**DG 18:0_22:6**

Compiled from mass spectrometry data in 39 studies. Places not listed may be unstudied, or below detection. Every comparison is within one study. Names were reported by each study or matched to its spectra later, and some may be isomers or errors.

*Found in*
- liver (Mus musculus) — 6 studies
- brain (Mus musculus) — 3 studies
- blood plasma (Mus musculus) — 3 studies
- iPSC-derived microglia (Homo sapiens) — 2 studies
- heart (Mus musculus) — 2 studies
- basal ganglia (Mus musculus) — 2 studies
- cerebellum (Mus musculus) — 2 studies
- cerebral cortex (Mus musculus) — 2 studies
- hippocampus (Mus musculus) — 2 studies
- hypothalamus (Mus musculus) — 2 studies
- medulla (Mus musculus) — 2 studies
- midbrain (Mus musculus) — 2 studies
- olfactory bulb (Mus musculus) — 2 studies
- pons (Mus musculus) — 2 studies
- thalamus (Mus musculus) — 2 studies
- liver tumor (Mus musculus) — 2 studies
- skeletal muscle (Danio rerio) — 1 study
- whole body (Haemonchus contortus) — 1 study
- superior frontal grey matter (Homo sapiens) — 1 study
- superior frontal white matter (Homo sapiens) — 1 study
- superior parietal grey matter (Homo sapiens) — 1 study
- superior parietal white matter (Homo sapiens) — 1 study
- hippocampus (Homo sapiens) — 1 study
- blood plasma (Homo sapiens) — 1 study
- U2OS cells (Homo sapiens) — 1 study
- MCF-7 cells (Homo sapiens) — 1 study
- T-47D cells (Homo sapiens) — 1 study
- A549 cells (Homo sapiens) — 1 study
- dorsolateral prefrontal cortex (Homo sapiens) — 1 study
- microglia (Homo sapiens) — 1 study
- brain (Mesocricetus auratus) — 1 study
- adrenal gland (Mus musculus) — 1 study
- brown adipose tissue (Mus musculus) — 1 study
- ear skin (Mus musculus) — 1 study
- eye (Mus musculus) — 1 study
- kidney (Mus musculus) — 1 study
- skeletal muscle (Mus musculus) — 1 study
- small intestine (Mus musculus) — 1 study
- bone marrow-derived macrophages (Mus musculus) — 1 study
- retina (Mus musculus) — 1 study
- lung airways (Mus musculus) — 1 study
- lung (Mus musculus) — 1 study
- lung (Mus musculus with Mycobacterium tuberculosis) — 1 study
- heart ventricle (Mus musculus) — 1 study
- microglia (Mus musculus) — 1 study
- cortex (Mus musculus) — 1 study
- blood serum (Rattus norvegicus) — 1 study
- hippocampus (Rattus norvegicus) — 1 study
- gastrocnemius muscle (Rattus norvegicus) — 1 study
- heart (Rattus norvegicus) — 1 study
- kidney (Rattus norvegicus) — 1 study
- lung (Rattus norvegicus) — 1 study
- liver (Rattus norvegicus) — 1 study

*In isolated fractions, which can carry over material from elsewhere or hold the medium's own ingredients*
- heart, mitochondria (Mus musculus) — 1 study
- skeletal muscle, mitochondria (Mus musculus) — 1 study
- kidney cortex, mitochondria (Rattus norvegicus) — 1 study

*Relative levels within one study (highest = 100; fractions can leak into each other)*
- Mus musculus: medulla 100, cerebellum 74, pons 70, midbrain 62, down to hippocampus 27

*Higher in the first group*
- SCD inhibitor CAY10566 vs vehicle, both on low oleic acid diet — blood plasma of B16F10 melanoma-bearing C57BL/6 mice — 3.3-fold (n=6)
- streptozotocin-induced diabetes (16 weeks) vs non-diabetic vehicle — blood plasma of adult male FVB/NJ mice — 1.8-fold (n=6)
- acetylated LDL preload vs untreated — bone marrow-derived macrophages from male C57BL/6J mice — 2-fold (n=4)
- TLR3 ligand (48 h) vs untreated — bone marrow-derived macrophages from male C57BL/6J mice — 4.1-fold (n=4)
- TLR4 ligand (48 h) vs untreated — bone marrow-derived macrophages from male C57BL/6J mice — 5.9-fold (n=4)
- TLR7 ligand (48 h) vs untreated — bone marrow-derived macrophages from male C57BL/6J mice — 1.7-fold (n=4); this study has 2 more such comparisons
- TLR3 ligand (24 h) vs untreated — bone marrow-derived macrophages differentiated in culture from C57BL/6J mice — 1.7-fold (n=4)
- TLR4 ligand (24 h) vs untreated — bone marrow-derived macrophages differentiated in culture from C57BL/6J mice — 1.8-fold (n=4)
- TLR7 ligand (24 h) vs untreated — bone marrow-derived macrophages differentiated in culture from C57BL/6J mice — 1.6-fold (n=4)
- TLR9 ligand (24 h) vs untreated — bone marrow-derived macrophages differentiated in culture from C57BL/6J mice — 1.8-fold (n=4); this study has 5 more such comparisons
- TLR3 ligand (48 h) vs untreated — bone marrow-derived macrophages from C57BL/6J mice — 2.9-fold (n=4)
- TLR4 ligand (48 h) vs untreated — bone marrow-derived macrophages from C57BL/6J mice — 2.6-fold (n=4)
- TLR7 ligand (48 h) vs untreated — bone marrow-derived macrophages from C57BL/6J mice — 2-fold (n=4)
- TLR9 ligand (48 h) vs untreated — bone marrow-derived macrophages from C57BL/6J mice — 1.8-fold (n=4)
- TLR4 ligand (48 h) vs untreated, in MyD88 knockout — bone marrow-derived macrophages from C57BL/6J mice — 2-fold (n=4)
- TLR3 ligand vs untreated — bone marrow-derived macrophages from C57BL/6J mice, wild-type — 2.5-fold (n=4)
- TLR4 ligand vs untreated — bone marrow-derived macrophages from C57BL/6J mice, wild-type — 2-fold (n=4)
- TLR4 ligand plus interferon-gamma vs untreated — bone marrow-derived macrophages from C57BL/6J mice, wild-type — 2.2-fold (n=4)
- TLR4 ligand plus interferon-gamma vs untreated, in IFNAR knockout cells — bone marrow-derived macrophages from C57BL/6J mice, IFNAR knockout — 1.8-fold (n=4)
- trans-fat diet vs control diet, 24 weeks — liver of male C57BL/6 mice at 24 weeks of diet — 1.7-fold (n=6)
- chronic 10% CCl4 vs olive oil control — liver of adult male mice — 1.5-fold (n=6)
- acute 5% CCl4 vs olive oil control — liver of adult male mice — 2-fold (n=6)
- giredestrant plus palbociclib (7 days) vs DMSO — human T-47D breast cancer cells — 1.6-fold (n=4)
- 8 weeks of endurance training vs sedentary control — white adipose tissue of adult male F344 rats — 2.3-fold (n=5)

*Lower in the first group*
- Fads2 knockout vs wild type — brown adipose tissue of 8-10 week old male C57BL/6J mice — 4.4-fold (n=3)
- dilated cardiomyopathy vs non-transgenic, both on standard chow — ventricles of 26-week-old female mice — 1.6-fold (n=8)
- 4 weeks after Mycobacterium tuberculosis infection vs uninfected — lung of adult female BALB/c mice — 1.6-fold (n=6)
- 12 weeks after Mycobacterium tuberculosis infection vs uninfected — lung of adult female BALB/c mice — 1.6-fold (n=5)
- APP knock-in vs no APP knock-in, wild-type Gpr34, 16 months old — FACS-sorted microglia from brains of mice — 2.7-fold (n=6)
- dimerizer (24 h) vs untreated — human U2OS osteosarcoma cells expressing Dmr-PERK — 2.1-fold (n=3)

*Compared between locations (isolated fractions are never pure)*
- cerebellum vs cerebral cortex — brain regions of 92-week-old wild-type C57BL/6N mice — 1.5-fold higher (n=16)